**Pyridoxal kinase (PDXK) in Homo sapiens [O00764] (entries 1 to 266 of 1064)**

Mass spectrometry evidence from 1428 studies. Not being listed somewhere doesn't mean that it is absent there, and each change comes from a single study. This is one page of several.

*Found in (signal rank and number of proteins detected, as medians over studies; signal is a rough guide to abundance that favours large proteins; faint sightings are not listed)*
prostate cancer organoids — rank 100 of 7100 (1 study)
mature monocyte-derived dendritic cells (Homo sapiens with human herpesvirus 1) — rank 130 of 3800 (1 study)
cultured adipocytes — rank 180 of 6000 (1 study)
monocyte-derived mature dendritic cells (Homo sapiens with Human alphaherpesvirus 1) — rank 150 of 3900 (1 study)
SKOV3-IP1 cells — rank 200 of 6300 (1 study)
mature monocyte-derived dendritic cells (Homo sapiens with human herpesvirus 2) — rank 160 of 3800 (1 study)
monocyte-derived mature dendritic cells — rank 200 of 3900 (1 study)
mature monocyte-derived dendritic cells — rank 200 of 3800 (1 study)
SK-OV-3 cells — rank 210 of 3900 (5 studies, 96 to 590)
monocyte-derived mature dendritic cells (Homo sapiens with Human alphaherpesvirus 2) — rank 210 of 3900 (1 study)
temporal cortex — rank 240 of 4800 (2 studies, 150 to 330)
microglia — rank 310 of 7200 (1 study)
amygdala — rank 160 of 1700 (1 study)
entorhinal cortex — rank 260 of 4800 (1 study)
circulating osteoprogenitor cells — rank 210 of 2900 (1 study)
germinal vesicle oocytes — rank 310 of 6000 (1 study)
endometrium — rank 260 of 4000 (1 study)
intestinal epithelial cell monolayers — rank 320 of 5500 (1 study)
2-cell embryo — rank 340 of 6100 (1 study)
A549 cells (Homo sapiens with Influenza B virus) — rank 330 of 5300 (1 study)
olfactory bulb — rank 250 of 3000 (2 studies, 200 to 300)
perirhinal cortex — rank 320 of 4900 (1 study)
middle temporal gyrus — rank 260 of 3200 (1 study)
bronchial epithelial cells (Homo sapiens with Severe acute respiratory syndrome-related coronavirus) — rank 340 of 5400 (1 study)
synovial fibroblasts — rank 370 of 6000 (1 study)
adipocytes — rank 300 of 3700 (2 studies, 140 to 450)
sensorimotor cortex — rank 290 of 3200 (1 study)
CA1 region of hippocampus — rank 380 of 5300 (1 study)
brain — rank 340 of 4300 (6 studies, 200 to 810)
bronchial epithelial cells (Homo sapiens with Severe acute respiratory syndrome coronavirus 2) — rank 380 of 5400 (1 study)
brainstem — rank 340 of 4000 (1 study)
monocyte-derived macrophages — rank 350 of 4300 (9 studies, middle half 290 to 520)
subcutaneous adipose tissue — rank 300 of 3100 (4 studies, 130 to 770)
choroid plexus organoids — rank 440 of 6300 (1 study)
frontal cortex — rank 330 of 3700 (5 studies, 160 to 1000)
prostate tumor orthograft (Homo sapiens with Mus musculus) — rank 300 of 3000 (1 study)
occipital cortex — rank 340 of 3800 (1 study)
limbal epithelial stem cells — rank 370 of 4100 (1 study)
LS180 cells — rank 620 of 11000 (1 study)
SaOS-2 cells — rank 500 of 7000 (1 study)
iPSC-derived macrophages — rank 410 of 4500 (4 studies, 350 to 600)
hippocampal graft (Homo sapiens with Mus musculus) — rank 560 of 7600 (1 study)
iPSC-derived microglia — rank 440 of 4800 (4 studies, 210 to 770)
KURAMOCHI cells — rank 460 of 5100 (1 study)
articular chondrocytes — rank 560 of 7200 (1 study)
RT-112 cells — rank 340 of 2600 (2 studies, 320 to 360)
pancreatic cancer cell lines — rank 400 of 3500 (1 study)
Caki-2 cells — rank 310 of 2100 (2 studies, 170 to 450)
metastatic tumor — rank 310 of 2100 (1 study)
A549 cells (Homo sapiens with Influenza A virus) — rank 580 of 7100 (4 studies, 390 to 2300)
aortic valve — rank 440 of 3800 (1 study)
temporal lobe — rank 440 of 3800 (1 study)
parietal cortex — rank 440 of 3700 (1 study)
EGI-1 cells — rank 560 of 5800 (1 study)
nasal secretions — rank 270 of 1400 (1 study)
sputum — rank 320 of 1800 (3 studies, 200 to 510)
dentate gyrus — rank 520 of 4900 (1 study)
white matter — rank 340 of 2000 (6 studies, 240 to 410)
blastocyst — rank 570 of 5800 (1 study)
H441 cells — rank 670 of 7700 (2 studies, 610 to 730)
tear fluid and conjunctival cells — rank 250 of 1100 (1 study)
intestinal organoid monolayers (Homo sapiens with microbial community) — rank 610 of 6300 (1 study)
dermal interstitial fluid — rank 280 of 1300 (1 study)
HCC1937 cells — rank 510 of 4100 (1 study)
blood neutrophils — rank 490 of 3800 (9 studies, middle half 340 to 840)
neutrophils — rank 440 of 3100 (4 studies, 270 to 770)
A549-ACE2 cells (Homo sapiens with Severe acute respiratory syndrome-related coronavirus) — rank 620 of 5700 (1 study)
patient-derived tumoroids — rank 670 of 6600 (1 study)
premotor cortex — rank 500 of 3700 (1 study)
H292 cells — rank 340 of 1700 (1 study)
colorectal cancer organoids — rank 560 of 4600 (4 studies, 400 to 2800)
tear fluid — rank 400 of 2400 (7 studies, 290 to 520)
mammary epithelial and breast cancer cell lines — rank 540 of 4300 (1 study)
upper respiratory tract swabs (Homo sapiens with Severe acute respiratory syndrome coronavirus 2) — rank 290 of 1200 (1 study)
AsPC-1 cells — rank 530 of 4000 (3 studies, 250 to 800)
dorsolateral prefrontal cortex — rank 450 of 2800 (1 study)
SUIT-2 cells — rank 400 of 2300 (2 studies, 350 to 460)
visceral adipose tissue — rank 400 of 2300 (3 studies, 160 to 580)
hippocampus — rank 550 of 4100 (4 studies, 380 to 870)
retinal pigment epithelium — rank 730 of 7100 (1 study)
cerebral cortex — rank 590 of 4600 (6 studies, 320 to 870)
A549-hACE2 cells — rank 720 of 6700 (1 study)
A549 cells (Homo sapiens with Human adenovirus C serotype 5) — rank 660 of 5600 (1 study)
A549-hACE2 cells (Homo sapiens with Severe acute respiratory syndrome coronavirus 2) — rank 720 of 6700 (1 study)
pancreas — rank 590 of 4500 (5 studies, 530 to 940)
CFPAC-1 cells — rank 410 of 2200 (2 studies, 350 to 470)
lung tumor — rank 610 of 4700 (5 studies, 340 to 1600)
HFFF-TERT fibroblasts (Homo sapiens with human cytomegalovirus) — rank 680 of 5800 (1 study)
tumor-associated macrophages — rank 610 of 4700 (2 studies, 140 to 1100)
substantia nigra — rank 510 of 3200 (4 studies, 440 to 890)
cerebellum — rank 560 of 3700 (5 studies, 430 to 740)
high-grade glioma — rank 540 of 3500 (2 studies, 350 to 730)
medulla oblongata — rank 500 of 2900 (1 study)
A549 cells — rank 730 of 6200 (29 studies, middle half 540 to 1100)
OE19 cells — rank 530 of 3200 (1 study)
right ventricle myocardium — rank 480 of 2600 (1 study)
skin tumor — rank 750 of 6500 (1 study)
HPAF-II cells — rank 480 of 2700 (3 studies, 320 to 1000)
monocyte-derived dendritic cells — rank 430 of 2100 (1 study)
HMy2.C1R cells — rank 820 of 7700 (1 study)
pancreatic cancer cells — rank 790 of 7000 (2 studies, 640 to 930)
ovarian tumor — rank 810 of 7300 (3 studies, 520 to 880)
amnion — rank 430 of 2100 (1 study)
MM.1S cells — rank 690 of 5400 (7 studies, 290 to 2300)
A-498 cells — rank 690 of 5300 (2 studies, 530 to 850)
N/TERT keratinocytes — rank 650 of 4700 (1 study)
alveolar type 2 epithelial cells — rank 480 of 2600 (1 study)
MDA-MB-415 cells — rank 610 of 4000 (1 study)
A549-ACE2 cells (Homo sapiens with Severe acute respiratory syndrome coronavirus 2) — rank 740 of 5700 (3 studies, 550 to 1100)
PC-3 cells — rank 750 of 5800 (10 studies, middle half 670 to 800)
MKN cells — rank 470 of 2200 (1 study)
macrophages — rank 600 of 3600 (2 studies, 490 to 720)
ChiPS4 cells — rank 630 of 3900 (1 study)
H4 neuroglioma cells — rank 600 of 3500 (1 study)
organotypic epidermis — rank 830 of 6700 (1 study)
QH cells — rank 610 of 3500 (1 study)
ocular surface — rank 410 of 1600 (1 study)
cytotrophoblast progenitor cells — rank 550 of 2900 (1 study)
pancreatic islets — rank 700 of 4700 (3 studies, 610 to 1100)
SW48 cells — rank 600 of 3400 (1 study)
vertebra bone marrow — rank 770 of 5400 (1 study)
myoblasts (Homo sapiens with Zika virus) — rank 600 of 3300 (1 study)
GAMG cells — rank 870 of 7000 (2 studies, 610 to 1100)
THP-1 macrophages — rank 590 of 3200 (11 studies, middle half 460 to 1100)
SET-2 cells — rank 800 of 5900 (1 study)
SCC61 cells — rank 600 of 3300 (1 study)
NIH:OVCAR-3 cells — rank 740 of 4900 (1 study)
Merkel cell carcinoma xenograft tumor (Homo sapiens with Mus musculus) — rank 1100 of 11000 (1 study)
RCC4 cells — rank 840 of 6300 (1 study)
cortical organoids — rank 740 of 4800 (5 studies, 620 to 1300)
small intestine epithelium — rank 320 of 890 (1 study)
monocytes (Homo sapiens with Zika virus) — rank 570 of 2800 (1 study)
OVSAHO cells — rank 760 of 5000 (1 study)
enteroids — rank 860 of 6300 (1 study)
sonicate fluid — rank 470 of 1900 (2 studies, 370 to 560)
HepaRG cells — rank 510 of 2200 (3 studies, 500 to 540)
OPM-2 cells — rank 980 of 8100 (1 study)
liver metastasis — rank 920 of 7000 (1 study)
Purkinje cells — rank 650 of 3400 (1 study)
brown adipocytes — rank 620 of 3100 (1 study)
Caco-2 cells — rank 750 of 4500 (7 studies, 300 to 2000)
lymphoma cell lines — rank 1100 of 9100 (1 study)
colon organoids — rank 650 of 3300 (3 studies, 320 to 1100)
prostate cancer cells — rank 940 of 7100 (3 studies, 650 to 3100)
retina — rank 720 of 4100 (2 studies, 640 to 800)
HEK293T cells (Homo sapiens with Severe acute respiratory syndrome coronavirus 2) — rank 820 of 5200 (1 study)
A549-ACE2 cells — rank 860 of 5700 (3 studies, 650 to 1100)
left atrium — rank 830 of 5300 (1 study)
RPTEC/TERT1 cells — rank 660 of 3300 (2 studies, 650 to 680)
jejunal enteroids — rank 950 of 6700 (1 study)
A549 cells (Homo sapiens with Severe acute respiratory syndrome coronavirus 2) — rank 740 of 4100 (4 studies, 390 to 1300)
mammary gland — rank 360 of 950 (1 study)
epidermis of skin equivalent — rank 700 of 3700 (1 study)
skin organoid epidermis — rank 970 of 7100 (1 study)
HCA2 fibroblasts — rank 510 of 2000 (1 study)
ACHN cells — rank 680 of 3400 (1 study)
H4 cells — rank 830 of 5100 (1 study)
Capan-2 cells — rank 570 of 2400 (3 studies, 370 to 580)
ABC-1 cells — rank 680 of 3300 (1 study)
HPAC cells — rank 570 of 2400 (3 studies, 340 to 710)
luminal progenitor cells — rank 900 of 5800 (1 study)
U-87 MG cells — rank 850 of 5200 (4 studies, 400 to 1200)
ovarian carcinoma — rank 780 of 4400 (1 study)
MCF7-TR cells — rank 670 of 3100 (1 study)
keratinocytes — rank 760 of 4100 (6 studies, 530 to 1700)
urinary bladder — rank 660 of 3100 (2 studies, 630 to 690)
iPSC-derived midbrain dopaminergic neurons — rank 980 of 6800 (2 studies, 610 to 1400)
bone marrow mesenchymal progenitor cells — rank 700 of 3500 (1 study)
PNT1A cells — rank 870 of 5300 (1 study)
U2OS cells — rank 870 of 5200 (18 studies, middle half 690 to 1200)
SUIT-2.028 cells — rank 510 of 1700 (1 study)
right atrium — rank 880 of 5200 (2 studies, 790 to 970)
QBI-293 cells — rank 1000 of 7000 (1 study)
neural retina — rank 350 of 810 (1 study)
urothelial tumor cells — rank 740 of 3700 (1 study)
cultured cancer cells — rank 1100 of 8300 (1 study)
LP-1 cells — rank 1100 of 8100 (1 study)
LGG275 astrocytoma cells — rank 900 of 5300 (1 study)
kidney tubulointerstitium — rank 1000 of 6800 (1 study)
bile duct — rank 850 of 4600 (1 study)
meninges — rank 660 of 2800 (2 studies, 570 to 750)
blood outgrowth endothelial cells — rank 1100 of 8300 (1 study)
786-O cells — rank 550 of 1900 (2 studies, 320 to 780)
KM12C cells — rank 1000 of 6800 (1 study)
SW480 cells — rank 1000 of 6500 (9 studies, middle half 1000 to 2100)
naive T cells — rank 930 of 5400 (1 study)
thyroid gland — rank 810 of 4100 (2 studies, 760 to 860)
pancreatic tumor — rank 910 of 5100 (4 studies, 730 to 1400)
IGROV1 cells — rank 920 of 5200 (1 study)
teratoma — rank 750 of 3400 (1 study)
left ventricle — rank 910 of 5000 (5 studies, 720 to 1300)
myocardium — rank 680 of 2800 (1 study)
NCI-H292 cells — rank 580 of 2000 (1 study)
HUVEC-CS cells — rank 990 of 5900 (1 study)
adrenal gland — rank 1000 of 6300 (3 studies, 560 to 1000)
aortic smooth muscle cells — rank 940 of 5300 (1 study)
kidney cortex — rank 720 of 3100 (3 studies, 570 to 970)
3D intestinal model (Homo sapiens with Entamoeba histolytica) — rank 460 of 1200 (1 study)
left ventricle myocardium — rank 680 of 2700 (2 studies, 460 to 900)
colorectal tumor — rank 830 of 4000 (5 studies, 330 to 1500)
hepatocytes — rank 780 of 3500 (7 studies, 700 to 2100)
hepatocyte-like cells — rank 750 of 3300 (1 study)
cerebellar cortex — rank 510 of 1500 (1 study)
urothelial cells — rank 1100 of 7500 (1 study)
LS1034 cells — rank 1200 of 7900 (1 study)
HepAD38 cells — rank 880 of 4400 (1 study)
SKM-1 cells — rank 1000 of 6000 (1 study)
lens — rank 400 of 880 (2 studies, 330 to 460)
adrenal medulla — rank 660 of 2400 (1 study)
SCaBER cells — rank 980 of 5400 (1 study)
PANC-1 and stellate cell co-culture — rank 630 of 2200 (1 study)
NT2-D1 cells — rank 930 of 4800 (1 study)
RERF-LC-KJ cells — rank 770 of 3300 (1 study)
liver endothelial cells — rank 1200 of 8400 (1 study)
transplanted colon organoids — rank 920 of 4700 (1 study)
breast — rank 690 of 2600 (5 studies, 510 to 1200)
HFF-1 cells (Homo sapiens with Monkeypox virus) — rank 750 of 3000 (1 study)
iPSC-derived endothelial cells — rank 1100 of 6700 (1 study)
lentoid bodies — rank 1300 of 8700 (1 study)
BT12 cells — rank 660 of 2400 (1 study)
spinal cord — rank 390 of 820 (1 study)
urothelial cells (Homo sapiens with BK polyomavirus) — rank 1200 of 7500 (1 study)
osteoblasts — rank 1200 of 7100 (1 study)
synovial membrane — rank 1200 of 7000 (1 study)
pancreatic stellate cells — rank 710 of 2600 (2 studies, 650 to 760)
kidney endothelial cells — rank 1300 of 8500 (1 study)
epithelium overlying fibroblastic foci — rank 700 of 2500 (1 study)
BT-20 cells — rank 1100 of 6000 (2 studies, 370 to 1800)
BJ-5ta cells — rank 1100 of 6400 (1 study)
pericytes — rank 1100 of 6500 (1 study)
semen — rank 590 of 1800 (1 study)
NCI-H1650 cells — rank 810 of 3300 (1 study)
kidney — rank 730 of 2700 (10 studies, middle half 610 to 950)
JSQ-3 cells — rank 800 of 3300 (1 study)
monocytes — rank 760 of 2900 (4 studies, 520 to 970)
brain parenchyma — rank 340 of 570 (1 study)
lung endothelial cells — rank 1300 of 8500 (1 study)
medulloblastoma tumor — rank 1300 of 8300 (1 study)
exocrine pancreas parenchyma — rank 700 of 2500 (1 study)
fibroblasts (Homo sapiens with human cytomegalovirus) — rank 1200 of 6600 (1 study)
OECM-1 cells — rank 1200 of 6700 (1 study)
PSN1 cells — rank 1300 of 8900 (1 study)
lymph node perfusate — rank 550 of 1500 (1 study)
GP2d cells — rank 1100 of 6200 (1 study)
Mono-Mac-6 cells — rank 1100 of 6000 (1 study)
colon goblet cells — rank 1200 of 6800 (1 study)
Hs68 cells — rank 490 of 1200 (1 study)
exocrine pancreas — rank 1100 of 5800 (2 studies, 570 to 1600)
urothelial tumoroids — rank 900 of 3800 (1 study)
dental pulp stem cells — rank 960 of 4400 (1 study)
BJ fibroblasts — rank 730 of 2500 (1 study)
OVCAR-8 cells — rank 1100 of 6000 (3 studies, 1100 to 1900)
pericytes (Homo sapiens with Human immunodeficiency virus 1 with Severe acute respiratory syndrome coronavirus 2) — rank 1200 of 6500 (1 study)
melanoma — rank 1200 of 7300 (3 studies, 1100 to 1300)
HBEC3-KT cells — rank 990 of 4600 (1 study)
placenta barrier model — rank 1200 of 7000 (1 study)
bone marrow mesenchymal stem cells — rank 930 of 4000 (3 studies, 390 to 1400)
HT-29 cells — rank 1300 of 7500 (5 studies, 1100 to 3800)
pancreatic stroma — rank 660 of 2000 (1 study)
UPMM2 cells — rank 810 of 3000 (1 study)
nasal epithelium ALI culture — rank 970 of 4300 (1 study)
HFF-1 cells — rank 1000 of 4700 (4 studies, 670 to 1400)
hepatic progenitor cells — rank 860 of 3400 (1 study)
UT-7 cells — rank 1100 of 5900 (1 study)
air-liquid interface bronchial epithelial cultures (Homo sapiens with Rhinovirus C) — rank 650 of 1900 (1 study)
SW1990 cells — rank 1200 of 7000 (1 study)